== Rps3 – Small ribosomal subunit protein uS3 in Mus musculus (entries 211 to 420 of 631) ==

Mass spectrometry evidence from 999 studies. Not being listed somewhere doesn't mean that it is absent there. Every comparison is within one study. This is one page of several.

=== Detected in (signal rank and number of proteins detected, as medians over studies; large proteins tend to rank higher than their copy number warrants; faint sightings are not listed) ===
• prostate — no. 160 of 3100 (2 studies, 150 to 180)
• glomerular endothelial cells — no. 190 of 4000 (1 study)
• forearm bone — no. 240 of 6400 (1 study)
• bone marrow neutrophils — no. 190 of 3700 (4 studies, 120 to 300)
• cultured hippocampal neurons — no. 200 of 4400 (1 study)
• germinal vesicle oocytes — no. 190 of 3800 (2 studies, 160 to 220)
• mesangial cells — no. 180 of 3500 (1 study)
• bone marrow-derived macrophages — no. 190 of 3600 (13 studies, middle half 130 to 210)
• neural retina — no. 250 of 6200 (2 studies)
• diaphragm — no. 250 of 6100 (1 study)
• sublingual gland — no. 200 of 3900 (1 study)
• liver — no. 210 of 4300 (99 studies, middle half 170 to 290)
• colon epithelial cells — no. 220 of 4700 (5 studies, 64 to 260)
• 3T3-L1 adipocytes — no. 180 of 3000 (1 study)
• lung — no. 230 of 5000 (21 studies, middle half 160 to 290)
• colon tuft cells — no. 94 of 830 (1 study)
• lacrimal gland — no. 120 of 1500 (1 study)
• pelvis — no. 260 of 6100 (1 study)
• kidney abscess (Mus musculus with Staphylococcus aureus) — no. 150 of 2100 (1 study)
• colon secretory progenitor cells — no. 110 of 1100 (1 study)
• colon absorptive progenitor cells — no. 140 of 1600 (1 study)
• pulmonary artery smooth muscle cells — no. 160 of 2200 (1 study)
• cecum — no. 240 of 4200 (1 study)
• GT1-7 cells — no. 230 of 3700 (1 study)
• lung neutrophils — no. 240 of 4000 (2 studies, 200 to 270)
• left atrium — no. 280 of 5300 (2 studies, 270 to 280)
• midbrain — no. 280 of 5100 (1 study)
• morula — no. 190 of 2400 (4 studies, 100 to 410)
• back skin dermis — no. 170 of 1900 (1 study)
• intestinal dendritic cells — no. 96 of 580 (1 study)
• thoracic aorta — no. 270 of 4400 (2 studies, 250 to 280)
• right atrium — no. 300 of 5500 (2 studies, 290 to 310)
• bone marrow-derived dendritic cells — no. 220 of 2900 (2 studies, 180 to 270)
• ear dermis — no. 180 of 2000 (1 study)
• colon enterocytes — no. 160 of 1500 (1 study)
• bone marrow-derived macrophages (Mus musculus with Mycobacterium avium) — no. 200 of 2100 (1 study)
• femur — no. 270 of 3700 (2 studies, 260 to 270)
• kidney — no. 300 of 4600 (29 studies, middle half 220 to 430)
• colonic mucus — no. 170 of 1500 (1 study)
• cornea — no. 140 of 1000 (2 studies, 120 to 160)
• suprachiasmatic nucleus — no. 170 of 1500 (1 study)
• embryonic heart ventricle — no. 99 of 500 (1 study)
• colon epithelium (Mus musculus with Citrobacter rodentium) — no. 360 of 6300 (1 study)
• dorsal root ganglion macrophages — no. 200 of 1900 (1 study)
• hepatocytes — no. 290 of 3900 (5 studies, 150 to 820)
• hippocampal slice culture — no. 200 of 1800 (1 study)
• J774A.1 macrophages — no. 46 of 98 (1 study)
• frontal cortex — no. 300 of 4200 (3 studies, 270 to 650)
• tendon — no. 220 of 2300 (3 studies, 48 to 290)
• saliva — no. 250 of 2700 (1 study)
• epididymal white adipose tissue — no. 330 of 4800 (5 studies, 310 to 670)
• hippocampal CA pyramidal cell layer — no. 290 of 3800 (1 study)
• mixed forebrain culture — no. 280 of 3300 (1 study)
• spleen T cells — no. 280 of 3300 (1 study)
• bone marrow-derived dendritic cells (Mus musculus with Murine coronavirus) — no. 240 of 2600 (1 study)
• brain endothelial cells — no. 270 of 3100 (7 studies, 160 to 470)
• Th17 cells — no. 330 of 4600 (2 studies, 30 to 640)
• primary hepatocytes — no. 350 of 4900 (2 studies, 120 to 580)
• brainstem — no. 350 of 5000 (2 studies, 180 to 530)
• brown adipose tissue — no. 310 of 3800 (12 studies, middle half 240 to 390)
• kidney tubules — no. 390 of 6100 (2 studies, 340 to 450)
• extensor digitorum longus muscle — no. 300 of 3400 (2 studies, 220 to 370)
• monocytic MDSCs — no. 220 of 1900 (1 study)
• trachea — no. 190 of 1300 (1 study)
• intestinal villus — no. 170 of 1000 (1 study)
• liver endothelial cells — no. 330 of 4100 (1 study)
• retina — no. 290 of 3100 (15 studies, middle half 210 to 370)
• prefrontal cortex — no. 400 of 5600 (4 studies, 230 to 470)
• sciatic nerve — no. 390 of 5500 (6 studies, 190 to 560)
• liver-recruited macrophages — no. 360 of 4600 (1 study)
• muscle-tendon junction — no. 310 of 3400 (1 study)
• MII oocytes — no. 390 of 5200 (3 studies, 320 to 590)
• flexor digitorum brevis muscle — no. 220 of 1700 (1 study)
• Hoxb8-derived neutrophils — no. 350 of 3900 (1 study)
• ventral tegmental area — no. 320 of 3200 (1 study)
• muscle — no. 330 of 3500 (3 studies, 300 to 360)
• MC3T3 cells — no. 120 of 480 (1 study)
• skeletal muscle endothelial cells — no. 160 of 810 (1 study)
• cornea (Mus musculus with Homo sapiens) — no. 160 of 830 (1 study)
• intestinal crypt (Paneth cell-enriched) — no. 180 of 1000 (1 study)
• metaphase II oocytes — no. 230 of 1600 (1 study)
• bone marrow myeloid cells — no. 100 of 300 (1 study)
• cerebral cortex — no. 390 of 4400 (16 studies, middle half 300 to 500)
• left ventricle — no. 400 of 4700 (6 studies, 360 to 660)
• aortic root — no. 290 of 2400 (1 study)
• intestinal crypts — no. 360 of 3800 (2 studies, 130 to 590)
• subcutaneous adipose tissue — no. 460 of 6200 (2 studies, 350 to 580)
• type II pneumocytes — no. 240 of 1600 (1 study)
• astrocytes — no. 490 of 6800 (2 studies, 230 to 750)
• lung endothelial cells — no. 180 of 900 (1 study)
• skeletal muscle — no. 330 of 3000 (18 studies, middle half 270 to 370)
• blood myeloid cells — no. 470 of 6000 (1 study)
• circle of Willis — no. 380 of 4000 (1 study)
• dentate gyrus granule cell layer — no. 380 of 3700 (1 study)
• heart endothelial cells — no. 180 of 820 (1 study)
• right ventricle — no. 450 of 4800 (4 studies, 360 to 650)
• cochlea — no. 230 of 1300 (1 study)
• peripheral nerve — no. 360 of 2900 (1 study)
• humerus — no. 110 of 240 (1 study)
• visceral adipose tissue — no. 540 of 6300 (2 studies, 340 to 750)
• spinal cord — no. 390 of 3300 (6 studies, 200 to 540)
• gastrocnemius muscle — no. 390 of 3100 (6 studies, 220 to 610)
• heart — no. 400 of 3300 (40 studies, middle half 340 to 540)
• 8-cell embryo — no. 310 of 1900 (4 studies, 230 to 410)
• late 1-cell embryo — no. 520 of 5200 (2 studies, 320 to 720)
• cardiomyocytes — no. 310 of 1800 (3 studies, 210 to 360)
• oocytes and preimplantation embryos — no. 370 of 2600 (1 study)
• forebrain — no. 500 of 4700 (2 studies, 410 to 600)
• sperm — no. 480 of 4200 (3 studies, 390 to 590)
• cerebellum — no. 430 of 3400 (13 studies, middle half 250 to 550)
• tibialis anterior muscle — no. 330 of 1900 (4 studies, 220 to 460)
• synovial fluid — no. 340 of 2000 (1 study)
• brain — no. 510 of 4400 (46 studies, middle half 320 to 670)
• kidney cortex — no. 320 of 1700 (2 studies, 180 to 460)
• olfactory bulb — no. 470 of 3600 (3 studies, 280 to 1900)
• soleus muscle — no. 410 of 2700 (9 studies, middle half 330 to 560)
• aorta — no. 420 of 2800 (6 studies, 390 to 510)
• triceps brachii muscle — no. 360 of 2000 (1 study)
• oocytes — no. 360 of 2000 (8 studies, middle half 240 to 450)
• hippocampus — no. 520 of 4000 (48 studies, middle half 330 to 610)
• cone photoreceptors — no. 270 of 1100 (1 study)
• heart left ventricle — no. 410 of 2500 (8 studies, middle half 240 to 510)
• skeletal muscle fibers — no. 320 of 1500 (3 studies, 120 to 330)
• Purkinje cells — no. 430 of 2600 (1 study)
• 1-cell embryo — no. 380 of 2000 (2 studies, 240 to 510)
• thalamus — no. 610 of 5200 (2 studies, 560 to 650)
• aortic arch — no. 380 of 1900 (2 studies, 360 to 390)
• quadriceps muscle — no. 480 of 3100 (3 studies, 280 to 610)
• superior mesenteric artery — no. 440 of 2400 (1 study)
• motor cortex — no. 410 of 2100 (1 study)
• intestinal smooth muscle — no. 280 of 960 (1 study)
• striatum — no. 630 of 4700 (11 studies, middle half 540 to 980)
• cortico-hippocampal neurons — no. 570 of 3800 (1 study)
• late 2-cell embryo — no. 680 of 5200 (2 studies, 410 to 950)
• tear fluid — no. 350 of 1300 (2 studies, 300 to 390)
• dentate gyrus — no. 600 of 3800 (2 studies, 470 to 720)
• gonadal white adipose tissue — no. 320 of 1000 (1 study)
• heart infarct border zone — no. 540 of 2900 (1 study)
• feces (microbial community with Mus musculus) — no. 300 of 750 (1 study)
• corpus callosum — no. 780 of 5100 (2 studies, 460 to 1100)
• hypothalamus — no. 710 of 3900 (9 studies, middle half 590 to 880)
• medial prefrontal cortex — no. 570 of 2400 (1 study)
• 4-cell embryo — no. 480 of 1700 (4 studies, 300 to 840)
• myeloid-derived suppressor cells — no. 210 of 340 (1 study)
• 2-cell embryo — no. 500 of 1800 (2 studies, 380 to 620)
• blood plasma — no. 390 of 1100 (4 studies, 230 to 580)
• amniotic fluid — no. 280 of 530 (1 study)
• cortex — no. 790 of 3400 (4 studies, 560 to 4000)
• Renca cells — no. 420 of 920 (1 study)
• full-grown oocytes — no. 830 of 3200 (2 studies, 420 to 1200)
• nucleus accumbens — no. 620 of 1700 (4 studies, 340 to 850)
• rod photoreceptors — no. 530 of 1100 (1 study)
• medial forebrain bundle — no. 640 of 1500 (1 study)
• ventral mesencephalon — no. 640 of 1500 (1 study)
• ascites — no. 650 of 1500 (2 studies, 570 to 730)
• mini-oocytes — no. 1400 of 6000 (1 study)
• rectus femoris muscle — no. 950 of 2700 (1 study)
• caudate putamen — no. 710 of 1500 (1 study)
• cerebrospinal fluid — no. 920 of 2000 (2 studies, 760 to 1100)
• cecal contents (microbial community with Mus musculus) — no. 880 of 1800 (1 study)
• urine — no. 950 of 2000 (1 study)
• renal proximal tubule cells — no. 1300 of 2000 (1 study)

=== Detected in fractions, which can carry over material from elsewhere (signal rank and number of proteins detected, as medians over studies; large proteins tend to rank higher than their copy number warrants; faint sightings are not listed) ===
• neocortex, 80S ribosomes — no. 1 of 2200 (1 study)
• neocortex, polysomes — no. 2 of 2000 (1 study)
• testis, 80S ribosomes — no. 10 of 1400 (1 study)
• bone marrow, cytoplasm — no. 23 of 7300 (1 study)
• macrophages, ribosomes — no. 11 of 1400 (1 study)
• Matrigel, extracellular matrix — no. 7 of 460 (1 study)
• thymus, ribosomes — no. 5 of 230 (1 study)
• embryonic stem cells, ribosome pellet — no. 9 of 730 (1 study)
• embryonic stem cells, ribosome-associated proteins — no. 9 of 730 (1 study)
• J774 macrophages, light membranes — no. 23 of 3100 (1 study)
• kidney, ribosomes — no. 8 of 310 (1 study)
• embryonic tissues, ribosomes — no. 12 of 570 (1 study)
• heart, decellularized extracellular matrix — no. 26 of 2600 (1 study)
• C2C12 cells, cytoplasm — no. 46 of 6900 (1 study)
• stem cells, chromatin — no. 39 of 4300 (1 study)
• small intestinal epithelial cells, cytosol — no. 43 of 4900 (1 study)
• MC3T3-E1 cells, matrix vesicles — no. 25 of 1600 (1 study)
• embryonic stem cells, acid-extracted histones — no. 17 of 720 (2 studies, 9 to 25)
• embryonic stem cells, cytosol — no. 37 of 3300 (1 study)
• liver, ribosomes — no. 11 of 280 (1 study)
• frontal cortex, synaptosomes — no. 40 of 3000 (1 study)
• brain, ribosomes — no. 14 of 340 (1 study)
• cancer-associated fibroblasts, culture medium — no. 47 of 3400 (1 study)
• mesothelial cells, cytosol — no. 54 of 4200 (1 study)
• pancreas, soluble fraction — no. 61 of 4000 (1 study)
• brain microvessels, microvascular fragments — no. 96 of 9100 (1 study)
• splenic dendritic cells, intracellular compartment — no. 39 of 1500 (1 study)
• pancreas, extracellular matrix-enriched fraction — no. 36 of 1200 (1 study)
• hepatic stellate cells, cytosol — no. 58 of 3100 (1 study)
• induced regulatory T cells, cell surface — no. 54 of 2400 (1 study)
• embryonic stem cells, nucleus — no. 90 of 5400 (2 studies, 58 to 120)
• embryonic fibroblasts, chromatin gradient fraction 2 — no. 57 of 1900 (1 study)
• brain, extracellular vesicles — no. 64 of 2300 (2 studies, 26 to 100)
• embryonic fibroblasts, chromatin gradient fraction 3 — no. 47 of 990 (1 study)
• embryonic fibroblasts, chromatin gradient fraction 4 — no. 66 of 1900 (1 study)
• 4T1 cells, small extracellular vesicles — no. 88 of 3300 (2 studies, 64 to 110)
• primary myoblasts, cytoplasm — no. 97 of 3800 (1 study)
• cortical neurons, membranes — no. 70 of 1900 (1 study)
• small intestinal epithelial cells, membranes — no. 130 of 6400 (1 study)
• liver, cytoplasm — no. 130 of 6600 (1 study)
• forebrain, ribosome-enriched fraction — no. 35 of 400 (1 study)
• AML12 cells, extracellular vesicles — no. 27 of 240 (1 study)
• liver, extracellular matrix — no. 97 of 2800 (1 study)
• brain, pericentric heterochromatin — no. 99 of 2800 (1 study)
• mesothelial cells, membranes — no. 140 of 6000 (1 study)
• embryonic fibroblasts, membranes — no. 120 of 3700 (1 study)
• Neuro-2a cells, soluble fraction — no. 70 of 1300 (1 study)
• TKE2 cells, extracellular vesicles — no. 70 of 1200 (1 study)